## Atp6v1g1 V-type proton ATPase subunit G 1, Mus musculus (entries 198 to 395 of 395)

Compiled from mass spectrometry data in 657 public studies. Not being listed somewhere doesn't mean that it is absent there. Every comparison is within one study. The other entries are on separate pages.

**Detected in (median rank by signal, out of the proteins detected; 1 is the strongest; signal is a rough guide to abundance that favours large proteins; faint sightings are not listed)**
natural killer cells [rank 1800 of 4600 (2 studies, 880 to 2800)]
gastruloids [rank 1900 of 5000 (1 study)]
muscle-tendon junction [rank 1600 of 3400 (1 study)]
hippocampal CA pyramidal cell layer [rank 1700 of 3800 (1 study)]
skin fibroblasts [rank 2000 of 5400 (1 study)]
lung tumor [rank 1900 of 5000 (2 studies, 1900 to 2000)]
primary myoblasts [rank 2000 of 5000 (2 studies, 1700 to 2300)]
testis [rank 2200 of 6200 (6 studies, 1500 to 3000)]
granulosa cells [rank 1600 of 3200 (1 study)]
pericytes [rank 2000 of 5000 (1 study)]
spinal cord stem cell cultures [rank 2000 of 4900 (1 study)]
colon epithelial cells [rank 1900 of 4700 (3 studies, 1400 to 3100)]
Pfa1 embryonic fibroblasts [rank 1300 of 1900 (1 study)]
calvaria [rank 1900 of 4600 (1 study)]
synovial fluid cells [rank 1600 of 3100 (1 study)]
IMG microglial cells [rank 2600 of 7700 (2 studies, 1900 to 3200)]
cytotoxic T cells [rank 2400 of 6600 (5 studies, 1800 to 3200)]
pancreatic ductal adenocarcinoma xenograft (Homo sapiens with Mus musculus) [rank 1600 of 2800 (1 study)]
cortical neurons (Mus musculus with West Nile virus) [rank 2100 of 4800 (1 study)]
Th17 cells [rank 1700 of 3100 (1 study)]
Pfa1 cells [rank 1900 of 4100 (1 study)]
γδT17 cells [rank 2300 of 6100 (1 study)]
neocortex [rank 2200 of 5100 (1 study)]
motor cortex [rank 1400 of 2100 (1 study)]
right atrium [rank 2200 of 5500 (2 studies, 1900 to 2600)]
Ba/F3 cells [rank 2000 of 4300 (2 studies, 1900 to 2100)]
preosteoclasts [rank 2300 of 5600 (1 study)]
skeletal muscle [rank 1900 of 3800 (7 studies, 1300 to 2100)]
activated splenocytes [rank 2200 of 5000 (1 study)]
heart [rank 2100 of 4700 (17 studies, middle half 1600 to 2700)]
germinal vesicle oocytes [rank 1900 of 3800 (2 studies, 500 to 3300)]
alveolar type 2 cells [rank 1900 of 3700 (1 study)]
forepaw [rank 1900 of 3500 (1 study)]
lens [rank 1800 of 3100 (2 studies, 1600 to 1900)]
tibialis anterior muscle [rank 1700 of 2800 (1 study)]
B cells [rank 2200 of 4700 (2 studies, 2100 to 2400)]
bone marrow neutrophils [rank 2100 of 4100 (2 studies, 1300 to 2800)]
stomach [rank 2800 of 7700 (3 studies, 2000 to 3500)]
heart left ventricle [rank 2100 of 4200 (1 study)]
Th2 cells [rank 2700 of 7100 (1 study)]
left atrium [rank 2400 of 5500 (1 study)]
naive CD4+ T cells [rank 1900 of 3100 (1 study)]
spleen B cells [rank 2600 of 5900 (2 studies, 2100 to 3100)]
quadriceps muscle [rank 2200 of 4200 (2 studies, 1200 to 3200)]
glomerular endothelial cells [rank 2100 of 4000 (1 study)]
reticulocytes [rank 1700 of 2500 (1 study)]
bone marrow pro/pre-B cells [rank 2200 of 4200 (1 study)]
muscle stem cells [rank 2600 of 5900 (2 studies, 2200 to 3100)]
dentate gyrus [rank 2400 of 4700 (1 study)]
spermatogonia [rank 2700 of 5900 (2 studies, 2300 to 3000)]
heart infarct border zone [rank 1900 of 2900 (1 study)]
proximal colon [rank 2700 of 5900 (1 study)]
spermatocytes [rank 2900 of 7000 (1 study)]
muscle satellite cells [rank 1900 of 2700 (1 study)]
distal colon [rank 2800 of 6000 (1 study)]
ovary [rank 3000 of 6900 (2 studies, 2300 to 3800)]
spleen T cells [rank 2100 of 3300 (1 study)]
ileum [rank 2900 of 6100 (1 study)]
aorta [rank 2500 of 4400 (3 studies, 2000 to 2500)]
B16 cells [rank 2800 of 5600 (1 study)]
jejunum [rank 3300 of 7600 (2 studies, 3000 to 3700)]
posterior presomitic mesoderm [rank 3300 of 7400 (1 study)]
gastrocnemius muscle [rank 2600 of 4700 (2 studies, 2300 to 2900)]
forebrain [rank 2600 of 4700 (2 studies, 790 to 4500)]
dentate gyrus granule cell layer [rank 2400 of 3700 (1 study)]
CLU177 cells [rank 2600 of 4100 (1 study)]
lineage-negative bone marrow cells [rank 2600 of 4000 (1 study)]
thalamus [rank 3000 of 5200 (2 studies, 870 to 5100)]
prefrontal cortex [rank 3300 of 6400 (1 study)]
anterior presomitic mesoderm [rank 3700 of 7500 (1 study)]
somites [rank 3900 of 7500 (1 study)]
activated B cells [rank 4000 of 7800 (2 studies, 3000 to 5000)]
fibroblasts [rank 3700 of 6400 (2 studies, 2600 to 4800)]
LLC cells [rank 3400 of 5500 (1 study)]
lung fibroblasts [rank 4000 of 7100 (1 study)]
retinal progenitor cells [rank 3300 of 4700 (1 study)]
diaphragm [rank 3800 of 6100 (1 study)]
lymph node T cells [rank 4200 of 7000 (1 study)]
hippocampal graft (Homo sapiens with Mus musculus) [rank 4700 of 7600 (1 study)]
embryo head [rank 4700 of 7400 (1 study)]
ML-1 cells [rank 4600 of 7000 (1 study)]
liver sinusoidal endothelial cells [rank 4500 of 6500 (1 study)]
thoracic aorta [rank 5200 of 7900 (1 study)]

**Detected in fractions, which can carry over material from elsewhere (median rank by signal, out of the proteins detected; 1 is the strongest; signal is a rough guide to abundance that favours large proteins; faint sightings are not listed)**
cortical neuron neurites, neurites [rank 72 of 4500 (1 study)]
RAW264.7 cells, phagosomes [rank 69 of 2800 (1 study)]
cortical neuron soma, soma [rank 170 of 5800 (1 study)]
bone marrow-derived macrophages, phagosomes [rank 140 of 2100 (1 study)]
RAW264.7 cells, extracellular vesicles [rank 150 of 930 (1 study)]
GT1-7 cells, light organelle pellet [rank 310 of 3500 (1 study)]
kidney, nuclear extract [rank 450 of 7200 (1 study)]
brain, extracellular vesicles [rank 360 of 3700 (1 study)]
gonadal white adipocytes, culture medium [rank 520 of 6900 (1 study)]
bone marrow neutrophils, neutrophil extracellular traps [rank 470 of 4600 (1 study)]
bone marrow neutrophils, neutrophil extracellular traps (Mus musculus with SFTS virus) [rank 450 of 4200 (1 study)]
dental epithelium, nucleus [rank 320 of 2000 (1 study)]
iKras PDAC cells, OOPS organic phase [rank 390 of 2600 (1 study)]
kidney, integral membranes [rank 320 of 1700 (1 study)]
bone marrow-derived dendritic cells, phagosomes [rank 370 of 2300 (1 study)]
Neuro-2a cells, insoluble fraction [rank 220 of 800 (1 study)]
GT1-7 cells, mitochondria [rank 540 of 3400 (1 study)]
B16-F1 cells, extracellular vesicles [rank 380 of 1500 (1 study)]
bone marrow, membranes [rank 970 of 8500 (1 study)]
Neuro-2a cells, soluble fraction [rank 380 of 1300 (1 study)]
striatum, synaptic membranes [rank 550 of 2400 (1 study)]
inferior colliculus, synaptosome-enriched P2 fraction [rank 800 of 4700 (1 study)]
cerebellum, synaptic membranes [rank 650 of 3000 (1 study)]
bone marrow, cytoplasm [rank 1100 of 7300 (1 study)]
frontal cortex, synaptosomes [rank 700 of 3100 (1 study)]
small intestinal epithelial cells, membranes [rank 1200 of 6400 (1 study)]
cancer-associated fibroblasts, culture medium [rank 940 of 3400 (1 study)]
embryonic stem cells, nucleus [rank 1500 of 6700 (1 study)]
brain microvessels, microvascular fragments [rank 1800 of 9100 (1 study)]
MH-S cells, extracellular vesicles [rank 1300 of 4300 (1 study)]
hippocampus, synaptosomes [rank 1400 of 5000 (3 studies, 660 to 2100)]
hippocampus, cytosol [rank 1800 of 7800 (1 study)]
cerebral cortex, cytosol [rank 2000 of 8200 (1 study)]
cerebral cortex, synaptosomes [rank 2000 of 8100 (1 study)]
mesothelial cells, membranes [rank 1700 of 6000 (1 study)]

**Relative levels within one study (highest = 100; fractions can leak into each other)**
podocytes 100, glomerular endothelial cells 79, mesangial cells 38
kidney 100, lung 40, thymus 36, spleen 32
late 1-cell embryo 100, late 2-cell embryo 99, 4-cell embryo 94, MII oocytes 90, down to blastocyst 49
cultured microglia 100, BV-2 cells 78, microglia 16
kidney 100, brain 36, liver 23
kidney 100, liver 16, brain 15, bone marrow 10, down to stomach 3
sciatic nerve 100, dorsal root ganglion 96, dorsal spinal cord 95, paw skin 46
fractions of neural stem cells: cytosol 100, whole 42, nucleus 10
fractions of 4T1 cells: 2800 g pellet 100, large extracellular vesicles 92, blebbisomes 90, small extracellular vesicles 43, down to motile vesicles 28

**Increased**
trametinib plus nintedanib (3 days) vs untreated [secreted proteins in concentrated culture supernatant of mouse 9091 pancreatic cancer cells]: 1.5-fold (n=3)
trametinib plus nintedanib (7 days) vs untreated [secreted proteins in concentrated culture supernatant of mouse 9091 pancreatic cancer cells]: 2.4-fold (n=3)
high-fat diet vs normal chow diet [aorta arch of adult male Ldlr-/- mice]: 3.5-fold (n=5)
anti-CD40 (40 h) vs naive [B cells purified from lymph nodes of adult C57BL/6 mice]: 1.5-fold (n=3)
mTOR inhibitor (5 days) vs normal E4.5 [single pre-implantation mouse embryos]: 1.6-fold (n=4)
cold (6 °C) for 7 days vs thermoneutrality (30 °C) [crude mitochondrial fraction from brown adipose tissue of adult mice]: quantified only in cold 7 d (n=3)
Lsd1 knockout vs wild type [mouse CCE embryonic stem cells]: 1.4-fold (n=4)
8 weeks high-fat diet vs 8 weeks regular chow [epididymal visceral white adipose tissue of mice]: 2.1-fold (n=5)
4 weeks high-fat diet then 4 weeks chow vs 8 weeks regular chow [epididymal visceral white adipose tissue of mice]: 2.5-fold (n=5)
medium from Atg7 knockout adipocytes vs medium from wild type adipocytes, both on high-fat diet [medium conditioned for 24 h by gonadal white adipose tissue adipocytes from high-fat-diet-fed mice]: 1.5-fold (n=4)
heterozygous Chchd10 mutant knock-in vs wild type [heart tissue of mice]: 1.7-fold (n=4)
day 4 neutrophils vs day 0 progenitors, control cells [neutrophils differentiated from mouse Hoxb8 cells for 4 days vs mouse Hoxb8 cell-derived progenitors, before differentiation]: 3.4-fold (n=3)
4 weeks vs 1 week of age [kidney of C57BL/6J mice]: 2.8-fold (n=10)
NPLC0393 vs no NPLC0393, both with CCl4 [liver of male C57BL/6 mice]: 2.3-fold (n=3)
hepatocyte Tsc1 knockout with RagA GTP vs wild type [livers of adult female mice after 24 h fasting]: 1.5-fold (n=4)
high-fat diet vs regular chow diet, 3 months [liver of Ldlr-deficient mice]: 2.5-fold (n=6)
high-fat diet vs regular chow diet, 6 months [liver of Ldlr-deficient mice]: 1.9-fold (n=6)
liver-specific Lonp1 knockout vs wild type [liver of mice]: 3.9-fold (n=3)
hepatocyte-specific Atg7 knockout vs control [cytoplasmic fraction of livers from 3-month-old C57BL/6 mice]: 1.9-fold
fast food-mimicking diet vs low-fat diet, both at 22 °C for 24 weeks [liver of adult male mice]: 1.5-fold (n=6)
IL-4 vs untreated [cultured primary mouse mast cells]: 1.8-fold (n=4)
IgE and IL-4 vs untreated [cultured primary mouse mast cells]: 1.9-fold (n=4)
IgE and IL-33 vs untreated [cultured primary mouse mast cells]: 1.9-fold (n=4)
IL-4 and IL-33 vs untreated [cultured primary mouse mast cells]: 2.2-fold (n=4)
IgE, IL-4 and IL-33 vs untreated [cultured primary mouse mast cells]: 2.3-fold (n=4)
E17 vs E15.5 [polysome fraction from neocortex of CD-1 mice]: 2.5-fold (n=3)
Mettl9 knockout vs wild type [neural stem cells differentiated in culture from mouse E14 embryonic stem cells]: 1.5-fold (n=3)
valinomycin with oleic acid vs valinomycin alone [mouse NIH-3T3 fibroblasts]: 2.5-fold (n=3)
postnatal day 15 vs day 10 [oocytes isolated from mouse ovaries]: 1.7-fold (n=6)
old vs young [back skin of mice]: 1.7-fold (n=4)
imiquimod with vehicle gel vs vehicle gel only [back skin of adult mice]: 1.8-fold (n=6)
cold (5 °C) vs thermoneutral (30 °C), 3 weeks [subcutaneous white adipose tissue of male C57BL/6J mice]: 1.6-fold (n=5)

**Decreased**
blastocyst vs full-grown oocyte [blastocysts from C57BL/6J female x PWK/PhJ male mice, cultured in vitro from 8-cell embryos vs full-grown oocytes of C57BL/6J female mice]: 1.6-fold (n=2)
leukemia with homozygous mutant IL7R vs control pro/pre-B cells [sorted CD45-intermediate B220-intermediate IgM-negative pro- and pre-B cell precursors from bone marrow of mice]: 2.2-fold (n=3)
48 h of epiblast-like cell induction vs untreated [mouse embryonic stem cells (E14TG2a) differentiated towards epiblast-like cells]: 1.5-fold (n=4)
wild-type LSD1 rescue vs Lsd1 knockout [mouse CCE embryonic stem cells]: 1.4-fold (n=4)
unilateral ureteral obstruction vs sham operation [kidney of adult mice]: 3.5-fold (n=5)
liver-specific Uox knockout vs control [kidney of mice with hepatocyte-specific Uox deletion and control mice]: 1.6-fold (n=6)
Ndufs4 knockout vs non-targeting control [allograft tumors of mouse melanoma cells grown in C57BL/6 mice]: 1.3-fold (n=4)
24 h 2D culture of primary hepatocytes vs whole liver [primary hepatocytes isolated from liver of adult male C57BL/6NTac mice and 2D-cultured vs liver of adult male C57BL/6NTac mice]: 2.8-fold (n=8)
IFN-γ activation vs resting [phagosomes isolated from RAW264.7 mouse macrophages]: 1.8-fold (n=3)
zileuton vs vehicle gel, both with imiquimod [back skin of adult mice]: 1.7-fold (n=6)
Mov10l1 conditional knockout vs littermate control [testes of adult mice]: 1.5-fold (n=5)

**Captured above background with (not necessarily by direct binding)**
HA-ATP6V1B2 pull-down vs empty vector control [anti-HA pull-downs from SV40-immortalized mouse embryonic fibroblasts]: 11-fold (n=4)
LysoTag lysosome IP vs mock IP, wild-type VPS35 [anti-HA pull-downs from immortalized mouse embryonic fibroblasts]: 28-fold (n=6)
LysoTag lysosome IP vs mock IP, VPS35 D620N [anti-HA pull-downs from immortalized mouse embryonic fibroblasts]: 29-fold (n=6)
LysoTag lysosome IP vs mock IP [anti-HA pull-downs from homozygous VPS35 D620N knock-in mouse embryonic fibroblasts]: 16-fold (n=6)
anti-IgLON5 antibody-induced IgLON5 cluster proximity labeling vs control IgG labeling [primary hippocampal neurons from wild-type neonatal mice cultured to DIV12, biotinylated by antibody-guided proximity labeling]: 2.8-fold (n=4)
cilia-targeted BioID2 vs BioID2 alone, both wild type [streptavidin pull-downs from biotin-labelled mouse IMCD3 cells]: 2.2-fold (n=6, technical repeats)
CLOCK pull-down vs IgG control, ZT7 [chromatin immunoprecipitates from formaldehyde-crosslinked lung of C57BL/6N mice]: quantified only in CLOCK ZT7 (n=3)
TMEM192-3xHA anti-HA LysoIP vs untagged background, cells without human APOE [anti-HA lysosome immunoprecipitates from mouse Neuro-2a neuroblastoma cells]: 9.1-fold (n=3)
TMEM192-3xHA anti-HA LysoIP vs untagged background, cells expressing human APOE3 [anti-HA lysosome immunoprecipitates from mouse Neuro-2a neuroblastoma cells]: 16-fold (n=3)
TMEM192-3xHA anti-HA LysoIP vs untagged background, cells expressing human APOE4 [anti-HA lysosome immunoprecipitates from mouse Neuro-2a neuroblastoma cells]: 20-fold (n=3)
wild-type Cplx4 peptide pull-down vs SNARE-binding-deficient mutant Cplx4 peptide pull-down [Cplx4 peptide affinity purifications from detergent extracts of adult mouse retina]: 2.1-fold (n=6, technical repeats)
Anxa1-Cre APEX2 pull-down vs Cre-negative control, Lrrk2 G2019S vehicle [streptavidin pull-downs of APEX2-biotinylated proteins from the striatum of adult mice with Anxa1-Cre-targeted dopamine axons]: 9.2-fold (n=3)

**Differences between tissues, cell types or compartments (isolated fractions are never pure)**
MoVes vs large EVs [extracellular vesicles from mouse 4T1 breast cancer cells]: 3.9-fold lower (n=3)
brain capillary fraction vs whole brain lysate [Mus musculus]: 3.1-fold lower (n=4)
isolated brain endothelial cells vs full brain tissue [Mus musculus]: 1.6-fold lower (n=4)
cerebellum vs hippocampus, males [Mus musculus synaptic membranes]: 1.8-fold higher (n=4)
kidney vs brain [Mus musculus]: 2.7-fold higher (n=2)
kidney vs liver, ZT4 [Mus musculus nuclear extract]: 16-fold higher (n=3)
kidney vs liver, ZT7 [Mus musculus nuclear extract]: 16-fold higher (n=3)
kidney vs liver, ZT10 [Mus musculus nuclear extract]: 4.6-fold higher (n=3)
liver vs kidney [Mus musculus]: 1.8-fold lower (n=4)
liver vs brain [Mus musculus]: 1.6-fold lower (n=2)
lung vs kidney [Mus musculus]: 2.8-fold lower (n=3)
lung vs liver, ZT7 [Mus musculus nuclear extract]: 3.4-fold higher (n=3)
mesangial cells vs endothelial cells [Mus musculus]: 2-fold lower (n=5)
nucleus vs whole cell input [mouse neural stem cells]: 4.1-fold lower (n=4)
nucleus vs cytosol [mouse neural stem cells]: 10-fold lower (n=4)
telencephalon vs cerebellum [Mus musculus]: 1.4-fold lower (n=4)